== HEL-S-273, Epididymis secretory protein Li 273, Homo sapiens ==

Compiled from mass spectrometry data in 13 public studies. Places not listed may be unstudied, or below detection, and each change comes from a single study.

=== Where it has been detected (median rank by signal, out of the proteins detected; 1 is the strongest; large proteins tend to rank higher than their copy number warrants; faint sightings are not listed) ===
nasal mucosa | rank 18 of 860 (1 study)
meninges | rank 54 of 2400 (1 study)
TIG-3 cells | rank 160 of 6700 (1 study)
thrombus | rank 460 of 2300 (1 study)
meningioma | rank 540 of 2100 (1 study)
hTERT-BJ-5ta fibroblasts | rank 980 of 2300 (1 study)
organotypic epidermis | rank 1900 of 6700 (1 study)
podocytes | rank 1800 of 2900 (1 study)
T24 cells | rank 2900 of 5700 (1 study)
GAMG cells | rank 3600 of 7400 (1 study)

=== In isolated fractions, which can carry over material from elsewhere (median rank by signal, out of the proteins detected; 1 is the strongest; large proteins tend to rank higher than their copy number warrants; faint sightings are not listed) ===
adipose-derived mesenchymal stromal cells, culture medium | rank 120 of 880 (1 study)
vascular smooth muscle cells, extracellular vesicles | rank 160 of 740 (1 study)
brain microvascular endothelial cells, culture medium | rank 430 of 1700 (1 study)

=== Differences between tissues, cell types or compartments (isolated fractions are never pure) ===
laser-microdissected formalin-fixed paraffin-embedded lung sections from people with idiopathic pulmonary fibrosis | blood vessels vs alveoli | 2.7-fold higher (n=3)